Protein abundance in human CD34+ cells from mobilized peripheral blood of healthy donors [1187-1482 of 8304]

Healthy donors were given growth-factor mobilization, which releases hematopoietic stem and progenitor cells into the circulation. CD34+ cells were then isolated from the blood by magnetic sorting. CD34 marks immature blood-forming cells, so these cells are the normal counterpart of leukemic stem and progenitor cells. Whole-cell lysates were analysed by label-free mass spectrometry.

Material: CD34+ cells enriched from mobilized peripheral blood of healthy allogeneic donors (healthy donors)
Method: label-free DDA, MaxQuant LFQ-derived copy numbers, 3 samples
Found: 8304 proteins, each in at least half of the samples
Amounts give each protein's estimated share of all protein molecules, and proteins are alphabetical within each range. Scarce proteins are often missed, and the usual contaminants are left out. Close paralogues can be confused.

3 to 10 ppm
ACADS; ACAT2; ACOT13; ACOT9; ADAR; ADK; ADSS2; AFG3L2; AHSG; AHSP; AIF1; ALDH1B1; AP2M1; ARF4; ARF5; ARGLU1; ARHGAP25; ARHGEF1; ARHGEF2; ARL3; ASH2L; ATG3; ATP1A1; ATP2A3; ATP6V1E1; BAG2; BCAT1.
BCAT2; BCLAF1; BDH2; BID; BIN2; BRK1; BTF3; BUD31; BZW1; CAD; CCS; CD59; CDC5L; CELF2; CHLSN; CLNS1A; CLTCL1; CMBL; CNP; COPB2; COPE; COPZ1; COX17; CPNE1; CPNE3; CPPED1; CRYL1.
CSNK2B; CSTF2; CTBP2; CTNNBL1; CTSS; DARS2; DCPS; DCTD; DCXR; DDX18; DDX23; DDX42; DDX46; DERA; DFFA; DNM2; DPF2; DPM1; DPP3; DPYSL3; DUSP3; DYNC1H1; DYNC1LI1; DYNLL2; ECHDC1; EEF1E1; EIF2B1.
EIF3CL; EIF3D; EIF3H; EIF3K; EIF3M; ELANE; EMD; EMG1; ERMP1; ESYT2; ETV6; EVL; EXOSC6; FAHD1; FAHD2B; FAM136A; FCER1G; FECH; FLOT2; FNBP1; GABPA; GARS1; GIMAP1; GLIPR2; GLRX3; GLRX5; GMPR2.
GON7; GOT1; GPD2; GRK2; GSTM2; GTF2F2; HDGFL2; HDHD5; HEMGN; HM13; HMGCL; HNRNPH2; HPCAL1; HSBP1; HSPH1; HTATSF1; ICAM3; IGF2BP2; IL16; ILK; IMPA1; INPP5D; ISCA2; LAMP1; LMAN1; LONP1; LPCAT2.
LRRFIP1; LTF; LZIC; MAPK3; MARS1; MBNL1; MBOAT7; MGMT; MIX23; MPG; MRPL11; MRPL49; MRPL50; MRPS6; MSH6; MVP; MYDGF; MYO18A; NAA10; NAA50; NAE1; NAPRT; NAT10; NDUFA3; NDUFA6; NDUFB5; NDUFB8.
NDUFS7; NIFK; NIT1; NSUN2; NUDT1; NUP210; NUP93; OCIAD2; OPA1; OSTC; Immunoglobulin gamma-1 heavy chain (P0DOX5); PBDC1; PCCB; PCK2; PDS5A; PEF1; PFAS; PFDN5; PGRMC2; PITHD1; PLEK; PMPCA; PMPCB; PNN; PNPO; PPBP; PPID.
PPP3R1; PREP; PRKAR2A; PRKRA; PRMT5; PRPF31; PRPF6; PRPS1; PRPSAP2; PRTN3; PSMB6; PSMD4; PSMD5; PSMD9; PTPN11; PYGL; QKI; RAB18; RAB1A; RAB6A; RAE1; RBM12; RBM17; RBX1; RECQL; REXO2; RFC2.
RPS6KA3; SAFB2; SAMM50; SARS1; SART1; SART3; SASH3; SCRN2; SEC11A; SEC13; SEC61A1; SF1; SGTA; SLC25A12; SLC25A6; SMARCA5; SMARCB1; SMARCE1; SMIM24; SMU1; SNAP23; SNW1; SNX12; SNX5; SNX6; SPCS3; SRSF4.
ST13P5; STK26; STT3A; SUCLG2; SUN2; SWAP70; SYK; TAF15; TECR; TERF2IP; TF; THOC6; TIMM44; TIMM9; TIPRL; TKFC; TKTL2; TMED5; TMEM205; TOMM34; TOR1AIP1; TPD52; TPP1; TPP2; TPR; TRIM25; TRMT10C.
TSFM; TSNAX; TSTD1; TXN2; TYMP; UBLCP1; UCHL5; UGGT1; UMPS; UQCC2; URM1; USP39; VAMP2; VBP1; VPS25; VPS4B; VTA1; WARS1; WDR18; WDR82; WIPF1; WRNIP1; XPNPEP1; XPNPEP3; ZNF207; ZNF512.